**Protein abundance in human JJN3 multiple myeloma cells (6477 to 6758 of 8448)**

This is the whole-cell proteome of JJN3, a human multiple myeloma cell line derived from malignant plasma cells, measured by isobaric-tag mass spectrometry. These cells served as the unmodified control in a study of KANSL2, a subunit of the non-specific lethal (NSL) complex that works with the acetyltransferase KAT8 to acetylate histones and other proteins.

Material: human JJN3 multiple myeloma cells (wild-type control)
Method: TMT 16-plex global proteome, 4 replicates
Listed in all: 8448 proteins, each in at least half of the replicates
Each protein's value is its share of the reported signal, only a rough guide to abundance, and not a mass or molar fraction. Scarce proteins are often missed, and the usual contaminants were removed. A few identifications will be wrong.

FPGS (Folylpolyglutamate synthase, mitochondrial): 19 ppm; LPGAT1 (Acyl-CoA:lysophosphatidylglycerol acyltransferase 1): 19 ppm; FBXW9 (F-box/WD repeat-containing protein 9): 19 ppm; ENDOG (Endonuclease G, mitochondrial): 19 ppm; SETBP1 (SET-binding protein): 19 ppm; SCN3A (Sodium channel protein type 3 subunit alpha): 19 ppm; TPBG (Trophoblast glycoprotein): 19 ppm; PEX16 (Peroxisomal membrane protein PEX16): 19 ppm; CDC7 (Cell division cycle 7-related protein kinase): 19 ppm; DNAJC30 (DnaJ homolog subfamily C member 30, mitochondrial): 19 ppm; UACA (Uveal autoantigen with coiled-coil domains and ankyrin repeats): 19 ppm; TUBB2A/TUBB2B (Tubulin beta-2A chain): 19 ppm; EHD3 (EH domain-containing protein 3): 18 ppm; NADSYN1 (Glutamine-dependent NAD(+) synthetase): 18 ppm.
MAPT (Microtubule-associated protein tau): 18 ppm; CACUL1 (CDK2-associated and cullin domain-containing protein 1): 18 ppm; GET1 (Guided entry of tail-anchored proteins factor 1): 18 ppm; IGF1 (Insulin-like growth factor 1): 18 ppm; DVL3 (Segment polarity protein dishevelled homolog DVL-3): 18 ppm; CYP2U1 (Cytochrome P450 2U1): 18 ppm; CROT (Peroxisomal carnitine O-octanoyltransferase): 18 ppm; FN3K (Fructosamine-3-kinase): 18 ppm; ZNF579 (Zinc finger protein 579): 18 ppm; FBXL17 (F-box/LRR-repeat protein 17): 18 ppm; ARL2 (ADP-ribosylation factor-like protein 2): 18 ppm; BCL2L1 (Bcl-2-like protein 1): 18 ppm; SLC45A4 (Solute carrier family 45 member 4): 18 ppm; DGCR6L (Protein DGCR6L): 18 ppm.
DNMBP (Dynamin-binding protein): 18 ppm; TMCC1 (Transmembrane and coiled-coil domains protein 1): 18 ppm; MCM8 (DNA helicase MCM8): 18 ppm; PEA15 (Astrocytic phosphoprotein PEA-15): 18 ppm; WHAMM (WASP homolog-associated protein with actin, membranes and microtubules): 18 ppm; FGGY (FGGY carbohydrate kinase domain-containing protein): 18 ppm; GTF3A (Transcription factor IIIA): 18 ppm; SLC30A9 (Proton-coupled zinc antiporter SLC30A9, mitochondrial): 18 ppm; IL1RAP (Interleukin-1 receptor accessory protein): 18 ppm; DNAH5 (Dynein axonemal heavy chain 5): 18 ppm; PTP4A1 (Protein tyrosine phosphatase type IVA 1): 18 ppm; GTPBP2 (GTP-binding protein 2): 18 ppm; MTURN (Maturin): 18 ppm; SSBP4 (Single-stranded DNA-binding protein 4): 18 ppm.
PROSER3 (Proline and serine rich 3): 18 ppm; GABPB1 (GA-binding protein subunit beta-1): 18 ppm; KIAA0930 (Uncharacterized protein KIAA0930): 18 ppm; ATP5ME (ATP synthase F(0) complex subunit e, mitochondrial): 18 ppm; EPN2 (Epsin-2): 18 ppm; MASP1 (Mannan-binding lectin serine protease 1): 18 ppm; SFXN4 (Sideroflexin-4): 18 ppm; TMEM263 (Transmembrane protein 263): 18 ppm; RRAGB (Ras-related GTP-binding protein B): 18 ppm; PTCD2 (Pentatricopeptide repeat-containing protein 2, mitochondrial): 18 ppm; PRTFDC1 (Phosphoribosyltransferase domain-containing protein 1): 18 ppm; COQ4 (Ubiquinone biosynthesis protein COQ4 homolog, mitochondrial): 18 ppm; SIK2 (Serine/threonine-protein kinase SIK2): 18 ppm; NFU1 (NFU1 iron-sulfur cluster scaffold homolog, mitochondrial): 18 ppm.
C3orf38 (Uncharacterized protein C3orf38): 18 ppm; PER1 (Period circadian protein homolog 1): 18 ppm; FAIM (Fas apoptotic inhibitory molecule 1): 18 ppm; ASAP2 (Arf-GAP with SH3 domain, ANK repeat and PH domain-containing protein 2): 18 ppm; ITFG2 (KICSTOR complex protein ITFG2): 18 ppm; SATB2 (DNA-binding protein SATB2): 18 ppm; HIKESHI (Protein Hikeshi): 18 ppm; TAF10 (Transcription initiation factor TFIID subunit 10): 18 ppm; ALG6 (Dolichyl pyrophosphate Man9GlcNAc2 alpha-1,3-glucosyltransferase): 18 ppm; CUL9 (Cullin-9): 18 ppm; C16orf87 (UPF0547 protein C16orf87): 18 ppm; RRM2B (Ribonucleoside-diphosphate reductase subunit M2 B): 18 ppm; ENTPD4 (Ectonucleoside triphosphate diphosphohydrolase 4): 18 ppm; TRIOBP (TRIO and F-actin-binding protein): 18 ppm.
NUAK1 (NUAK family SNF1-like kinase 1): 18 ppm; POLR1H (DNA-directed RNA polymerase I subunit RPA12): 18 ppm; RAB23 (Ras-related protein Rab-23): 18 ppm; POLR2L (DNA-directed RNA polymerases I, II, and III subunit RPABC5): 18 ppm; NXT1 (NTF2-related export protein 1): 18 ppm; TRMT11 (tRNA (guanine(10)-N(2))-methyltransferase TRMT11): 18 ppm; COP1 (E3 ubiquitin-protein ligase COP1): 18 ppm; SLC25A40 (Mitochondrial glutathione transporter SLC25A40): 18 ppm; EMB (Embigin): 18 ppm; ABCA7 (Phospholipid-transporting ATPase ABCA7): 18 ppm; PACSIN3 (Protein kinase C and casein kinase substrate in neurons protein 3): 18 ppm; RSPRY1 (RING finger and SPRY domain-containing protein 1): 18 ppm; PHLDB3 (Pleckstrin homology-like domain family B member 3): 18 ppm; GEN1 (Flap endonuclease GEN homolog 1): 18 ppm.
RNF41 (E3 ubiquitin-protein ligase NRDP1): 18 ppm; GALC (Galactocerebrosidase): 18 ppm; TRIM44 (Tripartite motif-containing protein 44): 18 ppm; SLC7A2 (Cationic amino acid transporter 2): 18 ppm; FAU (Ubiquitin-like FUBI-ribosomal protein eS30 fusion protein): 18 ppm; MDFIC (MyoD family inhibitor domain-containing protein): 18 ppm; ZDHHC6 (Palmitoyltransferase ZDHHC6): 18 ppm; WRAP73 (WD repeat-containing protein WRAP73): 18 ppm; ADGRE2 (Adhesion G protein-coupled receptor E2): 18 ppm; MEX3C (RNA-binding E3 ubiquitin-protein ligase MEX3C): 18 ppm; DENND1B (DENN domain-containing protein 1B): 18 ppm; PNKD (Probable thioesterase PNKD): 18 ppm; SH3BGRL3 (SH3 domain-binding glutamic acid-rich-like protein 3): 18 ppm; UBE2H (Ubiquitin-conjugating enzyme E2 H): 18 ppm.
MAP3K6 (Mitogen-activated protein kinase kinase kinase 6): 18 ppm; AK6 (Adenylate kinase isoenzyme 6): 18 ppm; UMAD1 (UBAP1-MVB12-associated (UMA)-domain containing protein 1): 18 ppm; PCBD2 (Pterin-4-alpha-carbinolamine dehydratase 2): 18 ppm; TK2 (Thymidine kinase 2, mitochondrial): 18 ppm; SKP2 (S-phase kinase-associated protein 2): 18 ppm; ZNF628 (Zinc finger protein 628): 18 ppm; DYNLT1 (Dynein light chain Tctex-type 1): 18 ppm; NRM (Nurim): 18 ppm; MID1IP1 (Mid1-interacting protein 1): 18 ppm; MIGA1 (Mitoguardin 1): 18 ppm; EPDR1 (Mammalian ependymin-related protein 1): 18 ppm; OGG1 (N-glycosylase/DNA lyase): 17 ppm; B4GAT1 (Beta-1,4-glucuronyltransferase 1): 17 ppm.
RRN3 (RNA polymerase I-specific transcription initiation factor RRN3): 17 ppm; RADX (RPA-related protein RADX): 17 ppm; ZNF408 (Zinc finger protein 408): 17 ppm; SLC9A6 (Sodium/hydrogen exchanger 6): 17 ppm; FUNDC2 (FUN14 domain-containing protein 2): 17 ppm; CDT1 (DNA replication factor Cdt1): 17 ppm; RRAS (Ras-related protein R-Ras): 17 ppm; MRPL27 (Large ribosomal subunit protein bL27m): 17 ppm; RNF185 (E3 ubiquitin-protein ligase RNF185): 17 ppm; P4HA2 (Prolyl 4-hydroxylase subunit alpha-2): 17 ppm; SLC25A44 (Solute carrier family 25 member 44): 17 ppm; UBASH3B (Ubiquitin-associated and SH3 domain-containing protein B): 17 ppm; ZNF593 (Zinc finger protein 593): 17 ppm; MZT2B (Mitotic-spindle organizing protein 2B): 17 ppm.
PIGG (GPI ethanolamine phosphate transferase 2, catalytic subunit): 17 ppm; MINDY2 (Ubiquitin carboxyl-terminal hydrolase MINDY-2): 17 ppm; MME (Neprilysin): 17 ppm; TICRR (Treslin): 17 ppm; RBMX2 (RNA-binding motif protein, X-linked 2): 17 ppm; WDR45B (WD repeat domain phosphoinositide-interacting protein 3): 17 ppm; WNK2 (Serine/threonine-protein kinase WNK2): 17 ppm; FERRY3 (Ferry endosomal RAB5 effector complex subunit 3): 17 ppm; EIF2AK1 (Eukaryotic translation initiation factor 2-alpha kinase 1): 17 ppm; XRCC3 (DNA repair protein XRCC3): 17 ppm; ZNF335 (Zinc finger protein 335): 17 ppm; DONSON (Protein downstream neighbor of Son): 17 ppm; RASSF1 (Ras association domain-containing protein 1): 17 ppm; FAM117A (Protein FAM117A): 17 ppm.
MCRIP2 (MAPK regulated corepressor interacting protein 2): 17 ppm; ANKRD26 (Ankyrin repeat domain-containing protein 26): 17 ppm; SMAD1 (Mothers against decapentaplegic homolog 1): 17 ppm; DUSP4 (Dual specificity protein phosphatase 4): 17 ppm; ZNF462 (Zinc finger protein 462): 17 ppm; PTTG1IP (Pituitary tumor-transforming gene 1 protein-interacting protein): 17 ppm; RNF2 (E3 ubiquitin-protein ligase RING2): 17 ppm; UBE2D1 (Ubiquitin-conjugating enzyme E2 D1): 17 ppm; ATPAF2 (ATP synthase mitochondrial F1 complex assembly factor 2): 17 ppm; DCTN3 (Dynactin subunit 3): 17 ppm; NCOA1 (Nuclear receptor coactivator 1): 17 ppm; HEXD (Hexosaminidase D): 17 ppm; CENPI (Centromere protein I): 17 ppm; PRDM15 (PR domain zinc finger protein 15): 17 ppm.
WDSUB1 (WD repeat, SAM and U-box domain-containing protein 1): 17 ppm; TBC1D30 (TBC1 domain family member 30): 17 ppm; ANKRD13C (Ankyrin repeat domain-containing protein 13C): 17 ppm; NDUFAF8 (NADH dehydrogenase [ubiquinone] 1 alpha subcomplex assembly factor 8): 17 ppm; MAN2B2 (Epididymis-specific alpha-mannosidase): 17 ppm; ATP5F1E/ATP5F1EP2 (ATP synthase F(1) complex subunit epsilon, mitochondrial): 17 ppm; CD82 (CD82 antigen): 17 ppm; CPEB3 (Cytoplasmic polyadenylation element-binding protein 3): 17 ppm; PLEKHA8 (Pleckstrin homology domain-containing family A member 8): 17 ppm; HYKK (Hydroxylysine kinase): 17 ppm; TAF12 (Transcription initiation factor TFIID subunit 12): 17 ppm; MAPK1IP1L (MAPK-interacting and spindle-stabilizing protein-like): 17 ppm; ADISSP (Adipose-secreted signaling protein): 17 ppm; TPK1 (Thiamine pyrophosphokinase 1): 17 ppm.
HDDC3 (Guanosine-3',5'-bis(diphosphate) 3'-pyrophosphohydrolase MESH1): 17 ppm; EME1 (Structure-specific endonuclease subunit EME1): 17 ppm; POC1B (POC1 centriolar protein homolog B): 17 ppm; RWDD4 (RWD domain-containing protein 4): 17 ppm; SUV39H2 (Histone-lysine N-methyltransferase SUV39H2): 17 ppm; TUBB4A (Tubulin beta-4A chain): 17 ppm; ZNF740 (Zinc finger protein 740): 17 ppm; TTC38 (Tetratricopeptide repeat protein 38): 17 ppm; C16orf86 (Uncharacterized protein C16orf86): 17 ppm; TMEM126B (Complex I assembly factor TMEM126B, mitochondrial): 17 ppm; RAB42 (Ras-related protein Rab-42): 17 ppm; KCNA3 (Potassium voltage-gated channel subfamily A member 3): 17 ppm; S100PBP (S100P-binding protein): 17 ppm; FANCF (Fanconi anemia group F protein): 17 ppm.
OSTM1 (Osteopetrosis-associated transmembrane protein 1): 17 ppm; ELK1 (ETS domain-containing protein Elk-1): 17 ppm; PLEKHF1 (Pleckstrin homology domain-containing family F member 1): 17 ppm; BTN2A2 (Butyrophilin subfamily 2 member A2): 17 ppm; WDR19 (WD repeat-containing protein 19): 17 ppm; ENO3 (Beta-enolase): 17 ppm; NR2C1 (Nuclear receptor subfamily 2 group C member 1): 17 ppm; PLEKHA3 (Pleckstrin homology domain-containing family A member 3): 17 ppm; ABI2 (Abl interactor 2): 17 ppm; MOB2 (MOB kinase activator 2): 17 ppm; ALG3 (Dol-P-Man:Man(5)GlcNAc(2)-PP-Dol alpha-1,3-mannosyltransferase): 17 ppm; SPN (Leukosialin): 17 ppm; TMEM128 (Transmembrane protein 128): 17 ppm; MAML1 (Mastermind-like protein 1): 17 ppm.
SLC38A7 (Sodium-coupled neutral amino acid transporter 7): 17 ppm; RAB3A (Ras-related protein Rab-3A): 17 ppm; C9orf40 (Uncharacterized protein C9orf40): 17 ppm; ENOX1/CCDC7/ENOX2 (Ecto-NOX disulfide-thiol exchanger 1): 16 ppm; ZBED5 (Zinc finger BED domain-containing protein 5): 16 ppm; PIP4P1 (Type 1 phosphatidylinositol 4,5-bisphosphate 4-phosphatase): 16 ppm; CHCHD10 (Coiled-coil-helix-coiled-coil-helix domain-containing protein 10, mitochondrial): 16 ppm; ANKIB1 (Ankyrin repeat and IBR domain-containing protein 1): 16 ppm; TIMM23/TIMM23B (Mitochondrial import inner membrane translocase subunit Tim23): 16 ppm; PAGR1 (PAXIP1-associated glutamate-rich protein 1): 16 ppm; EXOSC4 (Exosome complex component RRP41): 16 ppm; OTUD5 (OTU domain-containing protein 5): 16 ppm; FAM133A (Protein FAM133A): 16 ppm; NSUN3 (tRNA (cytosine(34)-C(5))-methyltransferase, mitochondrial): 16 ppm.
CRADD (Death domain-containing protein CRADD): 16 ppm; HMGXB3 (HMG domain-containing protein 3): 16 ppm; VDR (Vitamin D3 receptor): 16 ppm; RNF139 (E3 ubiquitin-protein ligase RNF139): 16 ppm; C16orf54 (Transmembrane protein C16orf54): 16 ppm; ZNF14 (Zinc finger protein 14): 16 ppm; ZNF267 (Zinc finger protein 267): 16 ppm; PPM1K (Protein phosphatase Mn(2+)-dependent 1K): 16 ppm; RBSN (Rabenosyn-5): 16 ppm; GEMIN6 (Gem-associated protein 6): 16 ppm; DNAJC14 (DnaJ homolog subfamily C member 14): 16 ppm; TRPC4AP (Short transient receptor potential channel 4-associated protein): 16 ppm; MFSD3 (Major facilitator superfamily domain-containing protein 3): 16 ppm; LAGE3 (EKC/KEOPS complex subunit LAGE3): 16 ppm.
MALSU1 (Mitochondrial assembly of ribosomal large subunit protein 1): 16 ppm; PAPSS2 (Bifunctional 3'-phosphoadenosine 5'-phosphosulfate synthase 2): 16 ppm; RAC3 (Ras-related C3 botulinum toxin substrate 3): 16 ppm; TIMM10B (Mitochondrial import inner membrane translocase subunit Tim10 B): 16 ppm; RFXAP (Regulatory factor X-associated protein): 16 ppm; CHTF8 (Chromosome transmission fidelity protein 8 homolog): 16 ppm; HID1 (Protein HID1): 16 ppm; MPV17L2 (Mpv17-like protein 2): 16 ppm; TCAF1 (TRPM8 channel-associated factor 1): 16 ppm; FXYD5 (FXYD domain-containing ion transport regulator 5): 16 ppm; PTMS (Parathymosin): 16 ppm; NCKAP5 (Nck-associated protein 5): 16 ppm; ZFPL1 (Zinc finger protein-like 1): 16 ppm; SMYD2 (N-lysine methyltransferase SMYD2): 16 ppm.
ST3GAL6 (Type 2 lactosamine alpha-2,3-sialyltransferase): 16 ppm; TMEM102 (Transmembrane protein 102): 16 ppm; CLSTN1 (Calsyntenin-1): 16 ppm; COA5 (Cytochrome c oxidase assembly factor 5): 16 ppm; ESRRA (Steroid hormone receptor ERR1): 16 ppm; LGALS8 (Galectin-8): 16 ppm; BCL2L11 (Bcl-2-like protein 11): 16 ppm; PPIC (Peptidyl-prolyl cis-trans isomerase C): 16 ppm; TM7SF2 (Delta(14)-sterol reductase TM7SF2): 16 ppm; PHF1 (PHD finger protein 1): 16 ppm; ENGASE (Cytosolic endo-beta-N-acetylglucosaminidase): 16 ppm; USP37 (Ubiquitin carboxyl-terminal hydrolase 37): 16 ppm; ATXN7L2 (Ataxin-7-like protein 2): 16 ppm; SFXN3 (Sideroflexin-3): 16 ppm.
EPC2 (Enhancer of polycomb homolog 2): 16 ppm; DUSP11 (RNA/RNP complex-1-interacting phosphatase): 16 ppm; SPG21 (Maspardin): 16 ppm; YIPF1 (Protein YIPF1): 16 ppm; TMEM94 (Transmembrane protein 94): 16 ppm; PNPLA2 (Patatin-like phospholipase domain-containing protein 2): 16 ppm; SMCR8 (Guanine nucleotide exchange protein SMCR8): 16 ppm; PRCP (Lysosomal Pro-X carboxypeptidase): 16 ppm; SLC38A1 (Sodium-coupled neutral amino acid symporter 1): 16 ppm; SRF (Serum response factor): 16 ppm; MEX3B (RNA-binding protein MEX3B): 16 ppm; NME7 (Nucleoside diphosphate kinase homolog 7): 16 ppm; C1orf174 (UPF0688 protein C1orf174): 16 ppm; ACBD4 (Acyl-CoA-binding domain-containing protein 4): 16 ppm.
FYN (Tyrosine-protein kinase Fyn): 16 ppm; GABARAP/GABARAPL1 (Gamma-aminobutyric acid receptor-associated protein): 16 ppm; AHDC1 (Transcription factor Gibbin): 16 ppm; LRIG2 (Leucine-rich repeats and immunoglobulin-like domains protein 2): 16 ppm; CENPN (Centromere protein N): 16 ppm; AKTIP (AKT-interacting protein): 16 ppm; CHST12 (Carbohydrate sulfotransferase 12): 16 ppm; WHRN (Whirlin): 16 ppm; TSC22D3 (TSC22 domain family protein 3): 16 ppm; ZNF7 (Zinc finger protein 7): 16 ppm; LAMTOR3 (Ragulator complex protein LAMTOR3): 16 ppm; STRADA (STE20-related kinase adapter protein alpha): 16 ppm; TOMM40L (Mitochondrial import receptor subunit TOM40B): 16 ppm; USP38 (Ubiquitin carboxyl-terminal hydrolase 38): 16 ppm.
ZNF142 (Zinc finger protein 142): 16 ppm; RP9 (Retinitis pigmentosa 9 protein): 16 ppm.